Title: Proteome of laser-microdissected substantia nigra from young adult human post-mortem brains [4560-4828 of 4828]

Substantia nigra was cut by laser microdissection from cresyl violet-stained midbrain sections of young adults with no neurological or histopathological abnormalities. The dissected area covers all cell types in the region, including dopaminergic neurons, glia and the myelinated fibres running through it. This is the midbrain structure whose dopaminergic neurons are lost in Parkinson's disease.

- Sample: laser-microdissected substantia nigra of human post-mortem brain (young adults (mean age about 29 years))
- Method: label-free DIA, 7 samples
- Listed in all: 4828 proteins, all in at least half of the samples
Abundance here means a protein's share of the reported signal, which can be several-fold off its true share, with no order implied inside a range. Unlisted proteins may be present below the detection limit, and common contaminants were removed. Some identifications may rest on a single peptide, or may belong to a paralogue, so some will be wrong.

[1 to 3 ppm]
Symbol	Protein
ABCB1	ATP-dependent translocase ABCB1
ABCB10	ATP-binding cassette sub-family B member 10, mitochondrial
ABCB9	ABC-type oligopeptide transporter ABCB9
ABHD17B	Alpha/beta hydrolase domain-containing protein 17B
ADA	Adenosine deaminase
AFM	Afamin
AGA	N(4)-(beta-N-acetylglucosaminyl)-L-asparaginase
AIF1	Allograft inflammatory factor 1
ANKRD27	Ankyrin repeat domain-containing protein 27
ARF3	ADP-ribosylation factor 3
ARHGAP23	Rho GTPase-activating protein 23
ARHGEF37	Rho guanine nucleotide exchange factor 37
BANF1	Barrier-to-autointegration factor
BNIP3L	BCL2/adenovirus E1B 19 kDa protein-interacting protein 3-like
C1QB	Complement C1q subcomponent subunit B
C6orf120	UPF0669 protein C6orf120
C8A	Complement component C8 alpha chain
CACNA1A	Voltage-dependent P/Q-type calcium channel subunit alpha-1A
CCAR1	Cell division cycle and apoptosis regulator protein 1
CD14	Monocyte differentiation antigen CD14
CD5L	CD5 antigen-like
CFAP36	Cilia- and flagella-associated protein 36
CFAP410	Cilia- and flagella-associated protein 410
CHGA	Chromogranin-A
CMC1	COX assembly mitochondrial protein homolog
CNOT1	CCR4-NOT transcription complex subunit 1
COG5	Conserved oligomeric Golgi complex subunit 5
CPNE9	Copine-9
CPS1	Carbamoyl-phosphate synthase [ammonia], mitochondrial
CREG1	Protein CREG1
CTNNA3	Catenin alpha-3
DAGLA	Diacylglycerol lipase-alpha
DCPS	m7GpppX diphosphatase
DHRS1	Dehydrogenase/reductase SDR family member 1
DOCK3	Dedicator of cytokinesis protein 3
DUSP14	Dual specificity protein phosphatase 14
ELANE	Neutrophil elastase
ELFN1	Protein ELFN1
ERBIN	Erbin
FBN1	Fibrillin-1
FERMT3	Fermitin family homolog 3
FIBP	Acidic fibroblast growth factor intracellular-binding protein
GARNL3	GTPase-activating Rap/Ran-GAP domain-like protein 3
GIGYF2	GRB10-interacting GYF protein 2
GLRB	Glycine receptor subunit beta
GNPTG	N-acetylglucosamine-1-phosphotransferase subunit gamma
GOLGB1	Golgin subfamily B member 1
GOLT1B	Vesicle transport protein GOT1B
GPAT3	Glycerol-3-phosphate acyltransferase 3
GPR155	Lysosomal cholesterol signaling protein
GPT	Alanine aminotransferase 1
GRK5	G protein-coupled receptor kinase 5
GSKIP	GSK3B-interacting protein
GTPBP6	Putative GTP-binding protein 6
H6PD	GDH/6PGL endoplasmic bifunctional protein
HACD2	Very-long-chain (3R)-3-hydroxyacyl-CoA dehydratase 2
HCN1	Potassium/sodium hyperpolarization-activated cyclic nucleotide-gated channel 1
HDDC3	Guanosine-3',5'-bis(diphosphate) 3'-pyrophosphohydrolase MESH1
HLA-DRA	HLA class II histocompatibility antigen, DR alpha chain
HMBS	Porphobilinogen deaminase
HMGB2	High mobility group protein B2
HSD11B1	11-beta-hydroxysteroid dehydrogenase 1
HSD17B11	Estradiol 17-beta-dehydrogenase 11
ICOSLG	ICOS ligand
IGF2R	Cation-independent mannose-6-phosphate receptor
IGHV3-49	Immunoglobulin heavy variable 3-49
IGHV4-61/IGHV4-39/IGHV4-59/…	Immunoglobulin heavy variable 4-61
INSR	Insulin receptor
IRAG1	Inositol 1,4,5-triphosphate receptor associated 1
ITIH3	Inter-alpha-trypsin inhibitor heavy chain H3
ITSN2	Intersectin-2
KALRN	Kalirin
KPNA1	Importin subunit alpha-5
LAMA4	Laminin subunit alpha-4
LCK	Tyrosine-protein kinase Lck
LETMD1	LETM1 domain-containing protein 1
LGI2	Leucine-rich repeat LGI family member 2
LPCAT1	Lysophosphatidylcholine acyltransferase 1
LRP1B	Low-density lipoprotein receptor-related protein 1B
MAP3K20	Mitogen-activated protein kinase kinase kinase 20
MAPK8IP1	C-Jun-amino-terminal kinase-interacting protein 1
MARK3	MAP/microtubule affinity-regulating kinase 3
MBNL2/MBNL1	Muscleblind-like protein 2
MFSD10	Major facilitator superfamily domain-containing protein 10
MIA2/CTAGE1	Melanoma inhibitory activity protein 2
MOSPD2	Motile sperm domain-containing protein 2
MPC1	Mitochondrial pyruvate carrier 1
MRE11	Double-strand break repair protein MRE11
MRPL10	Large ribosomal subunit protein uL10m
MRPS17	Small ribosomal subunit protein uS17m
MYEF2	Myelin expression factor 2
NCK1	SH2/SH3 adapter protein NCK1
NDE1	Nuclear distribution protein nudE homolog 1
NEK7	Serine/threonine-protein kinase Nek7
NHEJ1	Non-homologous end-joining factor 1
NHSL2	NHS-like protein 2
NRIP2	Nuclear receptor-interacting protein 2
NUP155	Nuclear pore complex protein Nup155
NUP205	Nuclear pore complex protein Nup205
NUP210	Nuclear pore membrane glycoprotein 210
OSBPL3	Oxysterol-binding protein-related protein 3
PARP4	Protein mono-ADP-ribosyltransferase PARP4
PCNT	Pericentrin
PDE4B	3',5'-cyclic-AMP phosphodiesterase 4B
PDZD2	PDZ domain-containing protein 2
PID1	PTB-containing, cubilin and LRP1-interacting protein
PIK3CA	Phosphatidylinositol 4,5-bisphosphate 3-kinase catalytic subunit alpha isoform
PKHD1	Fibrocystin
PKN1	Serine/threonine-protein kinase N1
PLD2	Phospholipase D2
PLTP	Phospholipid transfer protein
PLXNC1	Plexin-C1
PODXL2	Podocalyxin-like protein 2
POF1B	Protein POF1B
PON1	Serum paraoxonase/arylesterase 1
PPP1R11	E3 ubiquitin-protein ligase PPP1R11
PRPS2	Ribose-phosphate pyrophosphokinase 2
PTPRC	Receptor-type tyrosine-protein phosphatase C
RAB17	Ras-related protein Rab-17
RABGAP1L	Rab GTPase-activating protein 1-like
RAP2C	Ras-related protein Rap-2c
RBP4	Retinol-binding protein 4
RHOQ	Rho-related GTP-binding protein RhoQ
RILPL1	RILP-like protein 1
RNASEL	2-5A-dependent ribonuclease
RNF20	E3 ubiquitin-protein ligase BRE1A
S100A9	Protein S100-A9
SAMD14	Sterile alpha motif domain-containing protein 14
SARDH	Sarcosine dehydrogenase, mitochondrial
SASH1	SAM and SH3 domain-containing protein 1
SBF2	Myotubularin-related protein 13
SCN3A	Sodium channel protein type 3 subunit alpha
SCRIB	Protein scribble homolog
SELENOW	Selenoprotein W
SERPINF1	Pigment epithelium-derived factor
SIAH3	Seven in absentia homolog 3
SLC12A6	Solute carrier family 12 member 6
SLC25A19	Mitochondrial thiamine pyrophosphate carrier
SLC2A4	Solute carrier family 2, facilitated glucose transporter member 4
SLC35A4	SLC35A4 upstream open reading frame protein
SLC38A2	Sodium-coupled neutral amino acid symporter 2
SLPI	Antileukoproteinase
SMAD1/SMAD5	Mothers against decapentaplegic homolog 1
SMU1	WD40 repeat-containing protein SMU1
SNN	Stannin
SNRPA1	U2 small nuclear ribonucleoprotein A'
SNX8	Sorting nexin-8
SPECC1	Cytospin-B
SPOCK1	Testican-1
SRRM1	Serine/arginine repetitive matrix protein 1
STK25	Serine/threonine-protein kinase 25
SUMF2	Inactive C-alpha-formylglycine-generating enzyme 2
SWAP70	Switch-associated protein 70
TBC1D22A	TBC1 domain family member 22A
TCEAL6	Transcription elongation factor A protein-like 6
TCOF1	Treacle protein
TGFBRAP1	Transforming growth factor-beta receptor-associated protein 1
TIMMDC1	Complex I assembly factor TIMMDC1, mitochondrial
TMOD1	Tropomodulin-1
TNFSF11	Tumor necrosis factor ligand superfamily member 11
TNKS1BP1	182 kDa tankyrase-1-binding protein
TPCN1	Two pore channel protein 1
TPMT	Thiopurine S-methyltransferase
TPR	Nucleoprotein TPR
TPRKB	EKC/KEOPS complex subunit TPRKB
TRAPPC10	Trafficking protein particle complex subunit 10
TRMT2B	tRNA (uracil-5-)-methyltransferase homolog B
TRMT61B	tRNA (adenine(58)-N(1))-methyltransferase, mitochondrial
TRUB2	Pseudouridylate synthase TRUB2, mitochondrial
TSPAN14	Tetraspanin-14
TTBK1	Tau-tubulin kinase 1
TTYH3	Protein tweety homolog 3
USP30	Ubiquitin carboxyl-terminal hydrolase 30
USP35	Ubiquitin carboxyl-terminal hydrolase 35
VAV2	Guanine nucleotide exchange factor VAV2
VPS13D	Intermembrane lipid transfer protein VPS13D
VPS36	Vacuolar protein-sorting-associated protein 36
VWA1	von Willebrand factor A domain-containing protein 1
WDSUB1	WD repeat, SAM and U-box domain-containing protein 1
XPNPEP3	Xaa-Pro aminopeptidase 3
ZC3H7B	Zinc finger CCCH domain-containing protein 7B
ZC3HAV1	Zinc finger CCCH-type antiviral protein 1
ZFAND2B	AN1-type zinc finger protein 2B
ZFYVE21	Zinc finger FYVE domain-containing protein 21

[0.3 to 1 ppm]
Gene	Protein name
ABCA5	Cholesterol transporter ABCA5
AKAP6	A-kinase anchor protein 6
AKAP9	A-kinase anchor protein 9
ARL6	ADP-ribosylation factor-like protein 6
AVP	Vasopressin-neurophysin 2-copeptin
CACNG7	Voltage-dependent calcium channel gamma-7 subunit
CHCHD10	Coiled-coil-helix-coiled-coil-helix domain-containing protein 10, mitochondrial
CPSF1	Cleavage and polyadenylation specificity factor subunit 1
DENND3	DENN domain-containing protein 3
DMAC1	Distal membrane-arm assembly complex protein 1
DMBT1	Scavenger receptor cysteine-rich domain-containing protein DMBT1
DUSP15	Dual specificity protein phosphatase 15
EMB	Embigin
GAB2	GRB2-associated-binding protein 2
GABARAP	Gamma-aminobutyric acid receptor-associated protein
GABRA2	Gamma-aminobutyric acid receptor subunit alpha-2
GBP1/GBP3	Guanylate-binding protein 1
GCHFR	GTP cyclohydrolase 1 feedback regulatory protein
GNB3	Guanine nucleotide-binding protein G(I)/G(S)/G(T) subunit beta-3
GRAMD2B	GRAM domain-containing protein 2B
GRM8	Metabotropic glutamate receptor 8
GSTM4	Glutathione transferase
H2AC20	Histone H2A type 2-C
HECW1	E3 ubiquitin-protein ligase HECW1
HLA-C	HLA class I histocompatibility antigen, C alpha chain
HMGN1	Non-histone chromosomal protein HMG-14
IGSF11	Immunoglobulin superfamily member 11
IRF9	Interferon regulatory factor 9
ITGA2	Integrin alpha-2
KCMF1	E3 ubiquitin-protein ligase KCMF1
KCNA6	Potassium voltage-gated channel subfamily A member 6
KCTD7	BTB/POZ domain-containing protein KCTD7
KLHL42	Kelch-like protein 42
MOCS1	Molybdenum cofactor biosynthesis protein 1
NFRKB	Nuclear factor-related to kappa-B-binding protein
NINJ1	Ninjurin-1
NME2P1	Putative nucleoside diphosphate kinase
NPNT	Nephronectin
PHLDB1	Pleckstrin homology-like domain family B member 1
PIP5KL1	Phosphatidylinositol 4-phosphate 5-kinase-like protein 1
PIPSL	Putative PIP5K1A and PSMD4-like protein
PSEN1	Presenilin-1
PTER	N-acetyltaurine hydrolase
PXN	Paxillin
QRSL1	Glutamyl-tRNA(Gln) amidotransferase subunit A, mitochondrial
RBM5	RNA-binding protein 5
RBP7	Retinoid-binding protein 7
RGCC	Regulator of cell cycle RGCC
RPAP1	RNA polymerase II-associated protein 1
RPS6KA1	Ribosomal protein S6 kinase alpha-1
SCPEP1	Retinoid-inducible serine carboxypeptidase
SDHAF2	Succinate dehydrogenase assembly factor 2, mitochondrial
SENP8	Sentrin-specific protease 8
SLC12A9	Solute carrier family 12 member 9
SLC25A32	Solute carrier family 25 member 32
SNRPE	Small nuclear ribonucleoprotein E
SRRT	Serrate RNA effector molecule homolog
SST	Somatostatin
STX2	Syntaxin-2
SUSD2	Sushi domain-containing protein 2
SYTL4	Synaptotagmin-like protein 4
TAF15	TATA-binding protein-associated factor 2N
TGFB1I1	Transforming growth factor beta-1-induced transcript 1 protein
TIMP2	Metalloproteinase inhibitor 2
TIMP3	Metalloproteinase inhibitor 3
TMEM161B	Transmembrane protein 161B
TMUB1	Transmembrane and ubiquitin-like domain-containing protein 1
VAMP3	Vesicle-associated membrane protein 3
ZFYVE26	Zinc finger FYVE domain-containing protein 26
ZNRD2	Protein ZNRD2

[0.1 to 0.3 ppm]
Gene name	Protein name
ASB1	Ankyrin repeat and SOCS box protein 1
ATP5MF-PTCD1	ATP5MF-PTCD1 readthrough
C4B	Complement C4-B
CCDC28A	Coiled-coil domain-containing protein 28A
FERRY3	Ferry endosomal RAB5 effector complex subunit 3
H2AJ	Histone H2A.J
PLXDC2	Plexin domain-containing protein 2
SART1	U4/U6.U5 tri-snRNP-associated protein 1
SLC39A7	Zinc transporter SLC39A7
TATDN3	Deoxyribonuclease TATDN3
TMEM222	Transmembrane protein 222
UNK	RING finger protein unkempt homolog

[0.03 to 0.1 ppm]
Gene	Description
PI16	Peptidase inhibitor 16
RB1CC1	RB1-inducible coiled-coil protein 1
USP4	Ubiquitin carboxyl-terminal hydrolase 4